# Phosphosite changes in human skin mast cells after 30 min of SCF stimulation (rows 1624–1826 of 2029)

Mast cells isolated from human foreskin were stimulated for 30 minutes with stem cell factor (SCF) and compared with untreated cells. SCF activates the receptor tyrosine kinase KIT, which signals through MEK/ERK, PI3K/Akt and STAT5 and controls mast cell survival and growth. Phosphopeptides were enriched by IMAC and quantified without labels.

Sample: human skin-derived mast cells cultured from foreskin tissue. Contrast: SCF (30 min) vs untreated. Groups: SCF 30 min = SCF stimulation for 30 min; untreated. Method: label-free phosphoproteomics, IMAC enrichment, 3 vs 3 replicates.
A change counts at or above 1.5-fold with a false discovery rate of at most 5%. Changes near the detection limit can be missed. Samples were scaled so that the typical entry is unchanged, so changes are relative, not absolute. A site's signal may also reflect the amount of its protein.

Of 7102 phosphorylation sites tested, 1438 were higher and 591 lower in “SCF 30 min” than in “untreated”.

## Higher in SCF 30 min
SMARCD2 S15 (SWI/SNF-related matrix-associated actin-dependent regulator of chromatin subfamily D member 2) [Q92925]: 2.7×; MDC1 S1711 (Mediator of DNA damage checkpoint protein 1) [Q14676]: 2.6×; TMX1 S270 (Thioredoxin-related transmembrane protein 1) [Q9H3N1]: 2.6×; CHAMP1 S319 (Chromosome alignment-maintaining phosphoprotein 1) [Q96JM3]: 2.6×; PHC3 S801 (Polyhomeotic-like protein 3) [E7EX82]: 2.6×; SNX17 S421 (Sorting nexin-17) [Q15036]: 2.6×; RANBP2 S1509 (E3 SUMO-protein ligase RanBP2) [P49792]: 2.6×; PALM2AKAP2 S862 (PALM2-AKAP2 fusion protein) [Q9Y2D5]: 2.6×; SYK S297 (Tyrosine-protein kinase SYK) [P43405]: 2.6×; AHNAK S5830 (Neuroblast differentiation-associated protein AHNAK) [Q09666]: 2.6×; MAP1A S2449 (Microtubule-associated protein 1A) [P78559]: 2.6×; UFD1 S247 (Ubiquitin recognition factor in ER-associated degradation protein 1) [Q92890]: 2.6×; SMARCA5 S66 (SWI/SNF-related matrix-associated actin-dependent regulator of chromatin subfamily A member 5) [O60264]: 2.6×; FAM117A S213 (Protein FAM117A) [Q9C073]: 2.6×; TAF9B S147 (Transcription initiation factor TFIID subunit 9B) [Q9HBM6]: 2.6×; GRAP2 S236 (GRB2-related adapter protein 2) [O75791]: 2.6×; OFD1 S774 (Oral-facial-digital syndrome 1 protein) [O75665]: 2.6×; ETV3 S159 (ETS translocation variant 3) [P41162]: 2.6×; MICAL3 S1156 ([F-actin]-monooxygenase MICAL3) [Q7RTP6]: 2.6×; ZMYM2 S305 (Zinc finger MYM-type protein 2) [Q9UBW7]: 2.6×; HDAC7 S181 (Histone deacetylase) [Q8WUI4]: 2.6×; MYO9B T1271 (Unconventional myosin-IXb) [Q13459]: 2.6×; RFC1 S156 (Replication factor C subunit 1) [P35251]: 2.6×; UBA1 S46 (Ubiquitin-like modifier-activating enzyme 1) [P22314]: 2.6×; PCIF1 S30 (mRNA (2'-O-methyladenosine-N(6)-)-methyltransferase) [Q9H4Z3]: 2.6×; SAMSN1 S74 (SAM domain-containing protein SAMSN-1) [Q9NSI8]: 2.6×; RASAL3 S51 (RAS protein activator like-3) [Q86YV0]: 2.6×; NUP210 T1844 (Nuclear pore membrane glycoprotein 210) [Q8TEM1]: 2.6×; HGSNAT S243 (Heparan-alpha-glucosaminide N-acetyltransferase) [Q68CP4]: 2.6×; ARGLU1 S77 (Arginine and glutamate-rich protein 1) [Q9NWB6]: 2.6×.
MAP2K2 T394 (Dual specificity mitogen-activated protein kinase kinase 2) [P36507]: 2.6×; NUMA1 S1969 (Nuclear mitotic apparatus protein 1) [Q14980]: 2.5×; ZNRF2 S19 (E3 ubiquitin-protein ligase ZNRF2) [Q8NHG8]: 2.5×; GIGYF2 S26 (PERQ amino acid-rich with GYF domain-containing protein 2) [Q6Y7W6]: 2.5×; GBF1 S1781 (Golgi-specific brefeldin A-resistance guanine nucleotide exchange factor 1) [Q92538]: 2.5×; CHMP2B S187 (Charged multivesicular body protein 2b) [Q9UQN3]: 2.5×; PLEKHG3 S827 (Pleckstrin homology domain-containing family G member 3) [A1L390]: 2.5×; GAB2 T391 (GRB2-associated-binding protein 2) [Q9UQC2]: 2.5×; COBLL1 S947 (Cordon-bleu protein-like 1) [Q53SF7]: 2.5×; PRR14 S333 (Proline-rich protein 14) [Q9BWN1]: 2.5×; GMIP S19 (GEM-interacting protein) [Q9P107]: 2.5×; CCNY S25 (Cyclin-Y) [Q8ND76]: 2.5×; SP2 S78 (Transcription factor Sp2) [Q02086]: 2.5×; GIT2 S614 (ARF GTPase-activating protein GIT2) [Q14161]: 2.5×; RIPK1 S320 (Receptor-interacting serine/threonine-protein kinase 1) [Q13546]: 2.5×; NOP2 S732 (28S rRNA (cytosine(4447)-C(5))-methyltransferase) [P46087]: 2.5×; CCDC88B S436 (Coiled-coil domain-containing protein 88B) [A6NC98]: 2.5×; FCER1G S69 (High affinity immunoglobulin epsilon receptor subunit gamma) [P30273]: 2.5×; MAP1A S2022 (Microtubule-associated protein 1A) [P78559]: 2.5×; DDX3Y S592 (ATP-dependent RNA helicase DDX3Y) [O15523]: 2.5×; GIGYF1 S638 (GRB10-interacting GYF protein 1) [O75420]: 2.5×; TRIM28 T541 (Transcription intermediary factor 1-beta) [Q13263]: 2.5×; ACBD4 S166 (Acyl-CoA-binding domain-containing protein 4) [Q8NC06]: 2.5×; UBE2J1 S266 (Ubiquitin-conjugating enzyme E2 J1) [Q9Y385]: 2.5×; ARID1A S382 (AT-rich interactive domain-containing protein 1A) [O14497]: 2.5×; SEC22B S137 (Vesicle-trafficking protein SEC22b) [O75396]: 2.5×; PPP1R9B S100 (Neurabin-2) [Q96SB3]: 2.5×; GPATCH8 S1107 (G patch domain-containing protein 8) [Q9UKJ3]: 2.5×; LIMD1 S316 (LIM domain-containing protein 1) [Q9UGP4]: 2.5×; FUNDC2 S151 (FUN14 domain-containing protein 2) [Q9BWH2]: 2.5×.
ZFC3H1 S352 (Zinc finger C3H1 domain-containing protein) [O60293]: 2.5×; VAT1 T109 (Synaptic vesicle membrane protein VAT-1 homolog) [Q99536]: 2.5×; SAMSN1 S90 (SAM domain-containing protein SAMSN-1) [Q9NSI8]: 2.5×; GAB2 S210 (GRB2-associated-binding protein 2) [Q9UQC2]: 2.4×; AKNA S534 (Microtubule organization protein AKNA) [Q7Z591]: 2.4×; TGFB1I1 S137 (Transforming growth factor beta-1-induced transcript 1 protein) [O43294]: 2.4×; DOCK8 S2096 (Dedicator of cytokinesis protein 8) [Q8NF50]: 2.4×; NCBP3 S25 (Nuclear cap-binding protein subunit 3) [Q53F19]: 2.4×; NFATC3 S1063 (Nuclear factor of activated T-cells, cytoplasmic 3) [Q12968]: 2.4×; RNF31 S466 (E3 ubiquitin-protein ligase RNF31) [Q96EP0]: 2.4×; GPR65 S324 (G-protein coupled receptor 65) [Q8IYL9]: 2.4×; CCDC6 S240 (Coiled-coil domain-containing protein 6) [Q16204]: 2.4×; FAM195B S21 (Protein FAM195B) [I3L3A7]: 2.4×; NUP153 S209 (Nuclear pore complex protein Nup153) [P49790]: 2.4×; ARHGAP30 S240 (Rho GTPase-activating protein 30) [Q7Z6I6]: 2.4×; SSBP3 T360 (Single-stranded DNA-binding protein 3) [Q9BWW4]: 2.4×; NF2 S518 (Merlin) [P35240]: 2.4×; MSL2 S447 (E3 ubiquitin-protein ligase MSL2) [Q9HCI7]: 2.4×; AHNAK S177 (Neuroblast differentiation-associated protein AHNAK) [Q09666]: 2.4×; NOL4L S400 (Nucleolar protein 4-like) [Q96MY1]: 2.4×; GAB3 S344 (GRB2-associated-binding protein 3) [Q8WWW8]: 2.4×; ARHGEF6 S684 (Rho guanine nucleotide exchange factor 6) [Q15052]: 2.4×; LEO1 S179 (RNA polymerase-associated protein LEO1) [Q8WVC0]: 2.4×; PIK3C2B S155 (Phosphatidylinositol 4-phosphate 3-kinase C2 domain-containing subunit beta) [O00750]: 2.4×; NAV1 S695 (Neuron navigator 1) [Q8NEY1]: 2.4×; TBC1D4 S569 (TBC1 domain family member 4) [O60343]: 2.4×; FKBP15 S1162 (FK506-binding protein 15) [Q5T1M5]: 2.4×; SRSF7 S171 and/or S173 (Serine/arginine-rich splicing factor 7) [Q16629]: 2.4×; ZNF747 S141 (Zinc finger protein 747) [Q9BV97]: 2.4×; RASA3 S833 (Ras GTPase-activating protein 3) [Q14644]: 2.4×.
NFKB1 S893 (Nuclear factor NF-kappa-B p105 subunit) [P19838]: 2.4×; BCL9L T957 (B-cell CLL/lymphoma 9-like protein) [Q86UU0]: 2.4×; LNPEP S80 (Leucyl-cystinyl aminopeptidase) [Q9UIQ6]: 2.4×; PRRC2A S808 (Protein PRRC2A) [P48634]: 2.4×; EVI2B S263 (Protein EVI2B) [P34910]: 2.4×; VIM S42 (Vimentin) [P08670]: 2.3×; CHAMP1 S416 (Chromosome alignment-maintaining phosphoprotein 1) [Q96JM3]: 2.3×; KMT2B S821 (Histone-lysine N-methyltransferase 2B) [Q9UMN6]: 2.3×; CHAMP1 S427 (Chromosome alignment-maintaining phosphoprotein 1) [Q96JM3]: 2.3×; CDC42EP4 S105 (Cdc42 effector protein 4) [Q9H3Q1]: 2.3×; NUP107 S11 (Nuclear pore complex protein Nup107) [P57740]: 2.3×; GTF2I S784 (General transcription factor II-I) [P78347]: 2.3×; PRRC2C S2013 (Protein PRRC2C) [Q9Y520]: 2.3×; BIN2 S433 (Bridging integrator 2) [A0A0A0MT10]: 2.3×; KIF18B S662 (Kinesin-like protein KIF18B) [Q86Y91]: 2.3×; HDAC5 S661 (Histone deacetylase 5) [Q9UQL6]: 2.3×; TRIM28 S26 (Transcription intermediary factor 1-beta) [Q13263]: 2.3×; NUMA1 S1757 (Nuclear mitotic apparatus protein 1) [Q14980]: 2.3×; CDC42EP4 S142 (Cdc42 effector protein 4) [Q9H3Q1]: 2.3×; PI4KA S257 (Phosphatidylinositol 4-kinase alpha) [P42356]: 2.3×; KAT7 S50 (Histone acetyltransferase KAT7) [O95251]: 2.3×; DENND4C S1346 (DENN domain-containing protein 4C) [Q5VZ89]: 2.3×; TP53BP1 S639 (TP53-binding protein 1) [Q12888]: 2.3×; IRS2 S391 (Insulin receptor substrate 2) [Q9Y4H2]: 2.3×; WAPL S226 (Wings apart-like protein homolog) [Q7Z5K2]: 2.3×; SIGIRR S383 (Single Ig IL-1-related receptor) [Q6IA17]: 2.3×; TAL1 S122 (T-cell acute lymphocytic leukemia protein 1) [P17542]: 2.3×; AKAP12 S612 (A-kinase anchor protein 12) [Q02952]: 2.3×; EEF2K S18 (Eukaryotic elongation factor 2 kinase) [O00418]: 2.3×; TANC1 S1855 (Protein TANC1) [Q9C0D5]: 2.3×.
ATXN2L S449 (Ataxin-2-like protein) [Q8WWM7]: 2.3×; HS1BP3 S3 (HCLS1-binding protein 3) [Q53T59]: 2.3×; F11R S284 (Junctional adhesion molecule A) [Q9Y624]: 2.3×; SPN S291 (Leukosialin) [P16150]: 2.3×; TESPA1 S311 (Protein TESPA1) [A2RU30]: 2.3×; U2SURP S946 and/or S948 (U2 snRNP-associated SURP motif-containing protein) [O15042]: 2.3×; TCF20 S1322 (Transcription factor 20) [Q9UGU0]: 2.2×; STK26 S4 (Serine/threonine-protein kinase 26) [Q9P289]: 2.2×; MGA S924 (MAX gene-associated protein) [Q8IWI9]: 2.2×; STRN3 S229 (Striatin-3) [Q13033]: 2.2×; CDK16 S110 (Cyclin-dependent kinase 16) [Q00536]: 2.2×; HDGFL2 S664 (Hepatoma-derived growth factor-related protein 2) [Q7Z4V5]: 2.2×; BET1 S50 (BET1 homolog) [O15155]: 2.2×; EPB41L1 S378 (Band 4.1-like protein 1) [Q9H4G0]: 2.2×; SEC16A S2083 (Protein transport protein Sec16A) [O15027]: 2.2×; CHAMP1 S436 (Chromosome alignment-maintaining phosphoprotein 1) [Q96JM3]: 2.2×; TAF4 S543 (Transcription initiation factor TFIID subunit 4) [O00268]: 2.2×; ATP11B S1154 (Phospholipid-transporting ATPase IF) [Q9Y2G3]: 2.2×; AFMID S46 (Kynurenine formamidase) [Q63HM1]: 2.2×; FCHO1 S585 (F-BAR domain only protein 1) [O14526]: 2.2×; ZC3H14 S343 (Zinc finger CCCH domain-containing protein 14) [Q6PJT7]: 2.2×; METTL3 S43 (N(6)-adenosine-methyltransferase catalytic subunit METTL3) [Q86U44]: 2.2×; PHF2 S905 (Lysine-specific demethylase PHF2) [O75151]: 2.2×; IRF2BP2 S455 (Interferon regulatory factor 2-binding protein 2) [Q7Z5L9]: 2.2×; ITPRID2 S1161 (Protein ITPRID2) [P28290]: 2.2×; LMO7 S116 (LIM domain only protein 7) [Q8WWI1]: 2.2×; CAPNS1 S6 (Calpain small subunit 1) [P04632]: 2.2×; TBC1D4 S588 (TBC1 domain family member 4) [O60343]: 2.2×; TRIM47 S588 (E3 ubiquitin-protein ligase TRIM47) [Q96LD4]: 2.2×; ATXN2L S594 (Ataxin-2-like protein) [Q8WWM7]: 2.2×.
SON S1697 (Protein SON) [P18583]: 2.2×; CENPB S156 (Major centromere autoantigen B) [P07199]: 2.2×; TRAF1 S66 (TNF receptor-associated factor 1) [Q13077]: 2.2×; FGD3 S547 (FYVE, RhoGEF and PH domain-containing protein 3) [Q5JSP0]: 2.2×; DAPK2 S299 (Death-associated protein kinase 2) [Q9UIK4]: 2.2×; HTT S432 (Huntingtin) [P42858]: 2.2×; ERBIN S1179 (Erbin) [Q96RT1]: 2.2×; CFL2 S24 and/or T25 (Cofilin-2) [Q9Y281]: 2.1×; TBC1D4 S341 (TBC1 domain family member 4) [O60343]: 2.1×; CAPG T212 (Macrophage-capping protein) [P40121]: 2.1×; RBL2 S1068 (Retinoblastoma-like protein 2) [Q08999]: 2.1×; MAP4K5 S335 (Mitogen-activated protein kinase kinase kinase kinase 5) [Q9Y4K4]: 2.1×; PHF8 S880 (Histone lysine demethylase PHF8) [Q9UPP1]: 2.1×; MAP1A S2235 (Microtubule-associated protein 1A) [P78559]: 2.1×; RNF34 S254 (E3 ubiquitin-protein ligase RNF34) [Q969K3]: 2.1×; ATF2 S112 (Cyclic AMP-dependent transcription factor ATF-2) [P15336]: 2.1×; AHNAK S5400 (Neuroblast differentiation-associated protein AHNAK) [Q09666]: 2.1×; CHAMP1 S308 (Chromosome alignment-maintaining phosphoprotein 1) [Q96JM3]: 2.1×; MYCBP2 S2871 (E3 ubiquitin-protein ligase MYCBP2) [O75592]: 2.1×; TBC1D14 S295 (TBC1 domain family member 14) [Q9P2M4]: 2.1×; UBR5 S1549 (E3 ubiquitin-protein ligase UBR5) [O95071]: 2.1×; SF1 S80 (Splicing factor 1) [Q15637]: 2.1×; PI4K2A S462 (Phosphatidylinositol 4-kinase type 2-alpha) [Q9BTU6]: 2.1×; PABPN1 S19 (Polyadenylate-binding protein 2) [Q86U42]: 2.1×; MFF T115 (Mitochondrial fission factor) [Q9GZY8]: 2.1×; RNF25 S450 (E3 ubiquitin-protein ligase RNF25) [Q96BH1]: 2.1×; PDLIM5 S360 (PDZ and LIM domain protein 5) [Q96HC4]: 2.1×; LENG8 S351 (Leukocyte receptor cluster member 8) [Q96PV6]: 2.1×; NBEAL2 S39 (Neurobeachin-like protein 2) [Q6ZNJ1]: 2.1×; IRF2BPL S657 (Probable E3 ubiquitin-protein ligase IRF2BPL) [Q9H1B7]: 2.1×.
F2RL3 S382 (Proteinase-activated receptor 4) [Q96RI0]: 2.1×; RASAL3 S841 (RAS protein activator like-3) [Q86YV0]: 2.1×; WAS S221 (Actin nucleation-promoting factor WAS) [P42768]: 2.1×; ABL1 S718 (Tyrosine-protein kinase ABL1) [P00519]: 2.1×; BTK S309 (Tyrosine-protein kinase BTK) [Q06187]: 2.1×; GNL3L S465 (Guanine nucleotide-binding protein-like 3-like protein) [Q9NVN8]: 2.1×; RAP1GAP2 S9 (Rap1 GTPase-activating protein 2) [Q684P5]: 2.1×; SLC2A6 S23 (Solute carrier family 2, facilitated glucose transporter member 6) [Q9UGQ3]: 2.1×; ESYT2 S743 (Extended synaptotagmin-2) [A0FGR8]: 2.1×; JPT1 S87 (Jupiter microtubule associated homolog 1) [Q9UK76]: 2.1×; NUP155 S992 (Nuclear pore complex protein Nup155) [O75694]: 2.1×; RALBP1 S461 (RalA-binding protein 1) [Q15311]: 2.1×; EFHD2 S74 (EF-hand domain-containing protein D2) [Q96C19]: 2.1×; TLN1 T144 (Talin-1) [Q9Y490]: 2.1×; SIGLEC7 S441 (Sialic acid-binding Ig-like lectin 7) [Q9Y286]: 2×; PFKFB2 S493 (6-phosphofructo-2-kinase/fructose-2,6-bisphosphatase 2) [O60825]: 2×; PBRM1 S636 (Protein polybromo-1) [Q86U86]: 2×; RPRD2 S665 (Regulation of nuclear pre-mRNA domain-containing protein 2) [Q5VT52]: 2×; GAB3 S371 (GRB2-associated-binding protein 3) [Q8WWW8]: 2×; RBM14 S618 (RNA-binding protein 14) [Q96PK6]: 2×; ARHGEF2 S645 (Rho guanine nucleotide exchange factor 2) [Q92974]: 2×; AHNAK T4100 (Neuroblast differentiation-associated protein AHNAK) [Q09666]: 2×; KIT Y936 (Mast/stem cell growth factor receptor Kit) [P10721]: 2×.